**Proteome of cultured human cardiac endothelial cells [1-290 of 8414]**

Endothelial cells isolated from human heart were expanded in culture and lysed whole for label-free proteomics. These untreated cells form part of a comparison of endothelium from several vascular beds, each also stimulated with interferon-gamma.

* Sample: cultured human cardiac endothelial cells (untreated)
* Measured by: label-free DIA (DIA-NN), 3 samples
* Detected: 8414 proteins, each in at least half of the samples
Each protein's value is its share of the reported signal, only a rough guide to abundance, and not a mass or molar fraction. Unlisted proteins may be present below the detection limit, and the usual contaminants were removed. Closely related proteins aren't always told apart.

* ACTB/ACTG1, Actin, cytoplasmic 1 [P60709]  37000 ppm
* VIM, Vimentin [P08670]  35000 ppm
* H2BC12/H2BC12L/H2BC5/…, Histone H2B type 1-K [O60814]  24000 ppm
* GAPDH, Glyceraldehyde-3-phosphate dehydrogenase [P04406]  18000 ppm
* H2AX/H2AC21, Histone H2AX [P16104]  16000 ppm
* ACTG1, Actin, cytoplasmic 2 [P63261]  12000 ppm
* ANXA2, Annexin A2 [P07355]  10000 ppm
* LGALS1, Galectin-1 [P09382]  9900 ppm
* PPIAL4H/PPIA, Peptidyl-prolyl cis-trans isomerase A-like 4H [A0A075B767]  8600 ppm
* TUBB8B/TUBB4A/TUBB/…, Tubulin beta 8B [A6NNZ2]  6600 ppm
* MIF, Macrophage migration inhibitory factor [P14174]  5900 ppm
* PFN1, Profilin-1 [P07737]  5900 ppm
* H4C1, Histone H4 [P62805]  5800 ppm
* AHNAK, Neuroblast differentiation-associated protein AHNAK [Q09666]  5700 ppm
* H2AC4/H2AC20/H2AC18/…, Histone H2A type 1-B/E [P04908]  5500 ppm
* TUBA4A/TUBA1C/TUBA8, Tubulin alpha-4A chain [P68366]  5300 ppm
* TUBB, Tubulin beta chain [P07437]  5200 ppm
* H3-7, Histone H3-7 [Q5TEC6]  4800 ppm
* CFL1, Cofilin-1 [P23528]  4700 ppm
* PKM, Pyruvate kinase PKM [P14618]  4600 ppm
* PPIA, Peptidyl-prolyl cis-trans isomerase A [P62937]  4500 ppm
* CTSB, Cathepsin B [P07858]  4400 ppm
* TGM2, Protein-glutamine gamma-glutamyltransferase 2 [P21980]  4300 ppm
* TUBA1C, Tubulin alpha-1C chain [Q9BQE3]  4200 ppm
* ENO1, Alpha-enolase [P06733]  4100 ppm
* YWHAZ, 14-3-3 protein zeta/delta [P63104]  3900 ppm
* ANXA5, Annexin A5 [P08758]  3800 ppm
* TMSB4X, Thymosin beta-4 [P62328]  3700 ppm
* S100A6, Protein S100-A6 [P06703]  3700 ppm
* HSPB1, Heat shock protein beta-1 [P04792]  3600 ppm
* FN1, Fibronectin [P02751]  3100 ppm
* THBS1, Thrombospondin-1 [P07996]  3000 ppm
* TXNDC5, Thioredoxin domain-containing protein 5 [Q8NBS9]  3000 ppm
* FABP5, Fatty acid-binding protein 5 [Q01469]  3000 ppm
* LDHA, L-lactate dehydrogenase A chain [P00338]  3000 ppm
* TPP1, Tripeptidyl-peptidase 1 [O14773]  2900 ppm
* MYL6, Myosin light polypeptide 6 [P60660]  2900 ppm
* S100A10, Protein S100-A10 [P60903]  2900 ppm
* RPS27A, Ubiquitin-ribosomal protein eS31 fusion protein [P62979]  2900 ppm
* LAMP1, Lysosome-associated membrane glycoprotein 1 [P11279]  2800 ppm
* P4HB, Protein disulfide-isomerase [P07237]  2800 ppm
* VWF, von Willebrand factor [P04275]  2700 ppm
* HSP90B1, Endoplasmin [P14625]  2700 ppm
* MYH9, Myosin-9 [P35579]  2700 ppm
* HSPA5, Endoplasmic reticulum chaperone BiP [P11021]  2500 ppm
* ALDOA, Fructose-bisphosphate aldolase A [P04075]  2500 ppm
* LMNA, Prelamin-A/C [P02545]  2500 ppm
* EEF1A1/EEF1A1P5, Elongation factor 1-alpha 1 [P68104]  2400 ppm
* PSAP, Prosaposin [P07602]  2400 ppm
* LAMP2, Lysosome-associated membrane glycoprotein 2 [P13473]  2400 ppm
* VAT1, Synaptic vesicle membrane protein VAT-1 homolog [Q99536]  2400 ppm
* HSPA8, Heat shock cognate 71 kDa protein [P11142]  2400 ppm
* H3C1/H3-3A/H3-4/…, Histone H3.1 [P68431]  2300 ppm
* TUBAL3/TUBA4A/TUBA1C/…, Tubulin alpha chain-like 3 [A6NHL2]  2300 ppm
* MYL9, Myosin regulatory light polypeptide 9 [P24844]  2300 ppm
* PRDX1, Peroxiredoxin-1 [Q06830]  2300 ppm
* PDIA3, Protein disulfide-isomerase A3 [P30101]  2200 ppm
* TAGLN2, Transgelin-2 [P37802]  2200 ppm
* TPI1, Triosephosphate isomerase [P60174]  2200 ppm
* PTMA, Prothymosin alpha [P06454]  2100 ppm
* UCHL1, Ubiquitin carboxyl-terminal hydrolase isozyme L1 [P09936]  2100 ppm
* RTN4, Reticulon-4 [Q9NQC3]  2100 ppm
* RPL27A, Large ribosomal subunit protein uL15 [P46776]  2100 ppm
* FKBP1A, Peptidyl-prolyl cis-trans isomerase FKBP1A [P62942]  2000 ppm
* RPL6, Large ribosomal subunit protein eL6 [Q02878]  2000 ppm
* HSPE1, 10 kDa heat shock protein, mitochondrial [P61604]  2000 ppm
* MYL12B/MYL12A, Myosin regulatory light chain 12B [O14950]  1900 ppm
* CALR, Calreticulin [P27797]  1800 ppm
* PGK1, Phosphoglycerate kinase 1 [P00558]  1800 ppm
* H1-5, Histone H1.5 [P16401]  1800 ppm
* PRDX6, Peroxiredoxin-6 [P30041]  1700 ppm
* RPS18, Small ribosomal subunit protein uS13 [P62269]  1700 ppm
* EEF2, Elongation factor 2 [P13639]  1700 ppm
* HNRNPA2B1, Heterogeneous nuclear ribonucleoproteins A2/B1 [P22626]  1700 ppm
* GSTO1, Glutathione S-transferase omega-1 [P78417]  1600 ppm
* PGD, 6-phosphogluconate dehydrogenase, decarboxylating [P52209]  1600 ppm
* HSPG2, Basement membrane-specific heparan sulfate proteoglycan core protein [P98160]  1600 ppm
* VCP, Transitional endoplasmic reticulum ATPase [P55072]  1600 ppm
* ATP5F1A, ATP synthase F(1) complex subunit alpha, mitochondrial [P25705]  1600 ppm
* RPL4, Large ribosomal subunit protein uL4 [P36578]  1600 ppm
* MSN, Moesin [P26038]  1600 ppm
* LDHB, L-lactate dehydrogenase B chain [P07195]  1600 ppm
* PDLIM1, PDZ and LIM domain protein 1 [O00151]  1500 ppm
* CLIC1, Chloride intracellular channel protein 1 [O00299]  1500 ppm
* GSTP1, Glutathione S-transferase P [P09211]  1500 ppm
* RPL23A, Large ribosomal subunit protein uL23 [P62750]  1500 ppm
* RPS3A, Small ribosomal subunit protein eS1 [P61247]  1500 ppm
* RPS9, Small ribosomal subunit protein uS4 [P46781]  1400 ppm
* CTSD, Cathepsin D [P07339]  1400 ppm
* PPIB, Peptidyl-prolyl cis-trans isomerase B [P23284]  1400 ppm
* WDR1, WD repeat-containing protein 1 [O75083]  1400 ppm
* RHOC/RHOA, Rho-related GTP-binding protein RhoC [P08134]  1400 ppm
* HNRNPK, Heterogeneous nuclear ribonucleoprotein K [P61978]  1400 ppm
* ANXA1, Annexin A1 [P04083]  1400 ppm
* ATP5F1B, ATP synthase F(1) complex subunit beta, mitochondrial [P06576]  1300 ppm
* RCN1, Reticulocalbin-1 [Q15293]  1300 ppm
* RAN, GTP-binding nuclear protein Ran [P62826]  1300 ppm
* HSP90AB1, Heat shock protein HSP 90-beta [P08238]  1300 ppm
* ARHGDIA, Rho GDP-dissociation inhibitor 1 [P52565]  1300 ppm
* CANX, Calnexin [P27824]  1300 ppm
* CD59, CD59 glycoprotein [P13987]  1200 ppm
* MDH2, Malate dehydrogenase, mitochondrial [P40926]  1200 ppm
* CCT8, T-complex protein 1 subunit theta [P50990]  1200 ppm
* PRCP, Lysosomal Pro-X carboxypeptidase [P42785]  1200 ppm
* FLNB, Filamin-B [O75369]  1200 ppm
* TPM3, Tropomyosin alpha-3 chain [P06753]  1200 ppm
* FABP4, Fatty acid-binding protein, adipocyte [P15090]  1200 ppm
* FSCN1, Fascin [Q16658]  1200 ppm
* TMSB10, Thymosin beta-10 [P63313]  1200 ppm
* ITGB1, Integrin beta-1 [P05556]  1200 ppm
* SRSF3, Serine/arginine-rich splicing factor 3 [P84103]  1200 ppm
* TUBB6, Tubulin beta-6 chain [Q9BUF5]  1200 ppm
* RPS6, Small ribosomal subunit protein eS6 [P62753]  1200 ppm
* RPS8, Small ribosomal subunit protein eS8 [P62241]  1200 ppm
* RPS3, Small ribosomal subunit protein uS3 [P23396]  1200 ppm
* TKT, Transketolase [P29401]  1200 ppm
* RPL12, Large ribosomal subunit protein uL11 [P30050]  1100 ppm
* CAP1, Adenylyl cyclase-associated protein 1 [Q01518]  1100 ppm
* PDIA6, Protein disulfide-isomerase A6 [Q15084]  1100 ppm
* EEF1D, Elongation factor 1-delta [P29692]  1100 ppm
* H1-4/H1-3/H1-2, Histone H1.4 [P10412]  1100 ppm
* RPL18, Large ribosomal subunit protein eL18 [Q07020]  1100 ppm
* PGAM2/PGAM1, Phosphoglycerate mutase 2 [P15259]  1100 ppm
* SERPINH1, Serpin H1 [P50454]  1100 ppm
* ACTN1, Alpha-actinin-1 [P12814]  1100 ppm
* CS, Citrate synthase, mitochondrial [O75390]  1100 ppm
* RPSA, Small ribosomal subunit protein uS2 [P08865]  1100 ppm
* ANXA6, Annexin A6 [P08133]  1100 ppm
* CAVIN2, Caveolae-associated protein 2 [O95810]  1100 ppm
* FLNA, Filamin-A [P21333]  1100 ppm
* PGAM1, Phosphoglycerate mutase 1 [P18669]  1100 ppm
* HSPD1, 60 kDa heat shock protein, mitochondrial [P10809]  1100 ppm
* RPS13, Small ribosomal subunit protein uS15 [P62277]  1100 ppm
* EEF1G, Elongation factor 1-gamma [P26641]  1100 ppm
* MCAM, Cell surface glycoprotein MUC18 [P43121]  1000 ppm
* RPLP2, Large ribosomal subunit protein P2 [P05387]  1000 ppm
* PTGES3, Prostaglandin E synthase 3 [Q15185]  1000 ppm
* SET, Protein SET [Q01105]  1000 ppm
* RPS16, Small ribosomal subunit protein uS9 [P62249]  1000 ppm
* TUBA3E, Tubulin alpha-3E chain [Q6PEY2]  1000 ppm
* ARPC4, Actin-related protein 2/3 complex subunit 4 [P59998]  1000 ppm
* CLTC, Clathrin heavy chain 1 [Q00610]  1000 ppm
* HNRNPC, Heterogeneous nuclear ribonucleoproteins C1/C2 [P07910]  1000 ppm
* RPL27, Large ribosomal subunit protein eL27 [P61353]  990 ppm
* HNRNPD, Heterogeneous nuclear ribonucleoprotein D0 [Q14103]  970 ppm
* PLS3, Plastin-3 [P13797]  960 ppm
* HNRNPU, Heterogeneous nuclear ribonucleoprotein U [Q00839]  960 ppm
* RPL36, Large ribosomal subunit protein eL36 [Q9Y3U8]  960 ppm
* PDIA4, Protein disulfide-isomerase A4 [P13667]  960 ppm
* NPM1, Nucleophosmin [P06748]  950 ppm
* CALU, Calumenin [O43852]  950 ppm
* TPM4, Tropomyosin alpha-4 chain [P67936]  950 ppm
* RPS25, Small ribosomal subunit protein eS25 [P62851]  950 ppm
* HNRNPM, Heterogeneous nuclear ribonucleoprotein M [P52272]  940 ppm
* VDAC1, Non-selective voltage-gated ion channel VDAC1 [P21796]  940 ppm
* PRDX5, Peroxiredoxin-5, mitochondrial [P30044]  940 ppm
* RPS14, Small ribosomal subunit protein uS11 [P62263]  930 ppm
* RPL26/RPL26L1, Large ribosomal subunit protein uL24 [P61254]  930 ppm
* SRI, Sorcin [P30626]  930 ppm
* SH3BGRL3, SH3 domain-binding glutamic acid-rich-like protein 3 [Q9H299]  930 ppm
* CKAP4, Cytoskeleton-associated protein 4 [Q07065]  920 ppm
* SERPINE1, Plasminogen activator inhibitor 1 [P05121]  920 ppm
* RAP1A, Ras-related protein Rap-1A [P62834]  920 ppm
* RNH1, Ribonuclease inhibitor [P13489]  920 ppm
* TALDO1, Transaldolase [P37837]  920 ppm
* S100A11, Protein S100-A11 [P31949]  910 ppm
* SLC25A3, Solute carrier family 25 member 3 [Q00325]  910 ppm
* YWHAE, 14-3-3 protein epsilon [P62258]  900 ppm
* RPL13, Large ribosomal subunit protein eL13 [P26373]  880 ppm
* NAMPT, Nicotinamide phosphoribosyltransferase [P43490]  880 ppm
* RPL10A, Large ribosomal subunit protein uL1 [P62906]  880 ppm
* CAVIN1, Caveolae-associated protein 1 [Q6NZI2]  870 ppm
* EEF1B2, Elongation factor 1-beta [P24534]  870 ppm
* EIF5A/EIF5A2, Eukaryotic translation initiation factor 5A-1 [P63241]  870 ppm
* ACTR2, Actin-related protein 2 [P61160]  860 ppm
* NQO1, NAD(P)H dehydrogenase [quinone] 1 [P15559]  860 ppm
* MT-CO2, Cytochrome c oxidase subunit 2 [P00403]  850 ppm
* ACTR3, Actin-related protein 3 [P61158]  850 ppm
* PCBP1, Poly(rC)-binding protein 1 [Q15365]  840 ppm
* ABR, Active breakpoint cluster region-related protein [Q12979]  840 ppm
* PAFAH1B2, Platelet-activating factor acetylhydrolase IB subunit alpha2 [P68402]  830 ppm
* XPNPEP3, Xaa-Pro aminopeptidase 3 [Q9NQH7]  830 ppm
* ANPEP, Aminopeptidase N [P15144]  820 ppm
* RPLP0, Large ribosomal subunit protein uL10 [P05388]  820 ppm
* MVP, Major vault protein [Q14764]  810 ppm
* HNRNPA1/HNRNPA1L2, Heterogeneous nuclear ribonucleoprotein A1 [P09651]  810 ppm
* GNAI2, Guanine nucleotide-binding protein G(i) subunit alpha-2 [P04899]  800 ppm
* PECAM1, Platelet endothelial cell adhesion molecule [P16284]  800 ppm
* PRKCSH, Glucosidase 2 subunit beta [P14314]  800 ppm
* SOD1, Superoxide dismutase [Cu-Zn] [P00441]  800 ppm
* NCL, Nucleolin [P19338]  800 ppm
* RPS2, Small ribosomal subunit protein uS5 [P15880]  780 ppm
* TRIM28, Transcription intermediary factor 1-beta [Q13263]  780 ppm
* ITGA5, Integrin alpha-5 [P08648]  770 ppm
* RPL10, Large ribosomal subunit protein uL16 [P27635]  770 ppm
* UBE2I, SUMO-conjugating enzyme UBC9 [P63279]  770 ppm
* GANAB, Neutral alpha-glucosidase AB [Q14697]  760 ppm
* CD9, CD9 antigen [P21926]  760 ppm
* RPS15A, Small ribosomal subunit protein uS8 [P62244]  750 ppm
* DDOST, Dolichyl-diphosphooligosaccharide--protein glycosyltransferase 48 kDa subunit [P39656]  750 ppm
* GPI, Glucose-6-phosphate isomerase [P06744]  750 ppm
* EHD2, EH domain-containing protein 2 [Q9NZN4]  750 ppm
* GDI2, Rab GDP dissociation inhibitor beta [P50395]  750 ppm
* HSPA6, Heat shock 70 kDa protein 6 [P17066]  740 ppm
* TFPI2, Tissue factor pathway inhibitor 2 [P48307]  740 ppm
* CLIC4, Chloride intracellular channel protein 4 [Q9Y696]  730 ppm
* TLN1, Talin-1 [Q9Y490]  730 ppm
* DPYSL2, Dihydropyrimidinase-related protein 2 [Q16555]  730 ppm
* RPS4Y1/RPS4X/RPS4Y2, Small ribosomal subunit protein eS4, Y isoform 1 [P22090]  730 ppm
* SLC25A5, ADP/ATP translocase 2 [P05141]  730 ppm
* HSP90AA1, Heat shock protein HSP 90-alpha [P07900]  730 ppm
* RPL23, Large ribosomal subunit protein uL14 [P62829]  730 ppm
* GPX1, Glutathione peroxidase 1 [P07203]  720 ppm
* ACTN4, Alpha-actinin-4 [O43707]  720 ppm
* ILF3, Interleukin enhancer-binding factor 3 [Q12906]  710 ppm
* PLEC, Plectin [Q15149]  710 ppm
* RPL7, Large ribosomal subunit protein uL30 [P18124]  710 ppm
* RPS5, Small ribosomal subunit protein uS7 [P46782]  700 ppm
* RPS12, Small ribosomal subunit protein eS12 [P25398]  700 ppm
* RPL34, Large ribosomal subunit protein eL34 [P49207]  700 ppm
* SURF4, Surfeit locus protein 4 [O15260]  700 ppm
* RPL19, Large ribosomal subunit protein eL19 [P84098]  700 ppm
* NES, Nestin [P48681]  690 ppm
* CAV1, Caveolin-1 [Q03135]  690 ppm
* PNP, Purine nucleoside phosphorylase [P00491]  680 ppm
* ALG2, Alpha-1,3/1,6-mannosyltransferase ALG2 [Q9H553]  680 ppm
* CTSC, Dipeptidyl peptidase 1 [P53634]  680 ppm
* ZYX, Zyxin [Q15942]  680 ppm
* NUTF2, Nuclear transport factor 2 [P61970]  680 ppm
* SPARC, SPARC [P09486]  670 ppm
* RACK1, Small ribosomal subunit protein RACK1 [P63244]  670 ppm
* HHIP, Hedgehog-interacting protein [Q96QV1]  670 ppm
* LASP1, LIM and SH3 domain protein 1 [Q14847]  670 ppm
* RPS21, Small ribosomal subunit protein eS21 [P63220]  670 ppm
* GNS, N-acetylglucosamine-6-sulfatase [P15586]  660 ppm
* COL18A1, Collagen alpha-1(XVIII) chain [P39060]  660 ppm
* RPS10, Small ribosomal subunit protein eS10 [P46783]  660 ppm
* MACROH2A1, Core histone macro-H2A.1 [O75367]  660 ppm
* ARPC3, Actin-related protein 2/3 complex subunit 3 [O15145]  660 ppm
* PARK7, Parkinson disease protein 7 [Q99497]  660 ppm
* RPL7A, Large ribosomal subunit protein eL8 [P62424]  650 ppm
* RPLP1, Large ribosomal subunit protein P1 [P05386]  650 ppm
* RPL9, Large ribosomal subunit protein uL6 [P32969]  650 ppm
* RPL22, Large ribosomal subunit protein eL22 [P35268]  640 ppm
* RPL38, Large ribosomal subunit protein eL38 [P63173]  640 ppm
* RPL24, Large ribosomal subunit protein eL24 [P83731]  640 ppm
* HNRNPA3, Heterogeneous nuclear ribonucleoprotein A3 [P51991]  630 ppm
* XRCC5, X-ray repair cross-complementing protein 5 [P13010]  630 ppm
* TXNDC17, Thioredoxin domain-containing protein 17 [Q9BRA2]  620 ppm
* RPL17, Large ribosomal subunit protein uL22 [P18621]  620 ppm
* ANP32A, Acidic leucine-rich nuclear phosphoprotein 32 family member A [P39687]  620 ppm
* RPL35A, Large ribosomal subunit protein eL33 [P18077]  620 ppm
* RPS20, Small ribosomal subunit protein uS10 [P60866]  620 ppm
* RPS4X, Small ribosomal subunit protein eS4, X isoform [P62701]  610 ppm
* PHB1, Prohibitin 1 [P35232]  610 ppm
* RAB7A, Ras-related protein Rab-7a [P51149]  610 ppm
* DBI, Acyl-CoA-binding protein [P07108]  610 ppm
* ATP5ME, ATP synthase F(0) complex subunit e, mitochondrial [P56385]  610 ppm
* HNRNPH1, Heterogeneous nuclear ribonucleoprotein H [P31943]  600 ppm
* UBA1, Ubiquitin-like modifier-activating enzyme 1 [P22314]  600 ppm
* STIP1, Stress-induced-phosphoprotein 1 [P31948]  600 ppm
* EIF4A1, Eukaryotic initiation factor 4A-I [P60842]  600 ppm
* HMGA1, High mobility group protein HMG-I/HMG-Y [P17096]  590 ppm
* RPS28, Small ribosomal subunit protein eS28 [P62857]  590 ppm
* PTMS, Parathymosin [P20962]  590 ppm
* HINT1, Adenosine 5'-monophosphoramidase HINT1 [P49773]  590 ppm
* SCARB2, Lysosome membrane protein 2 [Q14108]  590 ppm
* HSPA9, Stress-70 protein, mitochondrial [P38646]  590 ppm
* CD63, CD63 antigen [P08962]  590 ppm
* RPL21, Large ribosomal subunit protein eL21 [P46778]  580 ppm
* RPS19, Small ribosomal subunit protein eS19 [P39019]  580 ppm
* RPL31, Large ribosomal subunit protein eL31 [P62899]  580 ppm
* SRSF1, Serine/arginine-rich splicing factor 1 [Q07955]  580 ppm
* ACOT7, Cytosolic acyl coenzyme A thioester hydrolase [O00154]  570 ppm
* RPL32, Large ribosomal subunit protein eL32 [P62910]  570 ppm
* COX4I1, Cytochrome c oxidase subunit 4 isoform 1, mitochondrial [P13073]  570 ppm
* ARHGDIB, Rho GDP-dissociation inhibitor 2 [P52566]  570 ppm
* RPL29, Large ribosomal subunit protein eL29 [P47914]  570 ppm
* RPL8, Large ribosomal subunit protein uL2 [P62917]  570 ppm
* SLC25A6, ADP/ATP translocase 3 [P12236]  570 ppm
* STOM, Stomatin [P27105]  570 ppm
* PSMA1, Proteasome subunit alpha type-1 [P25786]  560 ppm
* RPS26, Small ribosomal subunit protein eS26 [P62854]  560 ppm
* CDC37, Hsp90 co-chaperone Cdc37 [Q16543]  560 ppm
* ARF4, ADP-ribosylation factor 4 [P18085]  560 ppm
* PCBP3/PCBP1/PCBP2, Poly(rC)-binding protein 3 [P57721]  560 ppm
* RPL35, Large ribosomal subunit protein uL29 [P42766]  560 ppm
* MMRN1, Multimerin-1 [Q13201]  550 ppm
* CAPZA1, F-actin-capping protein subunit alpha-1 [P52907]  550 ppm
* VDAC2, Non-selective voltage-gated ion channel VDAC2 [P45880]  550 ppm

Von Willebrand factor appears among the most abundant proteins, alongside fibronectin, thrombospondin-1 and lysosomal proteins such as cathepsin B and LAMP1. The endothelial and progenitor surface marker CD34 is also detected.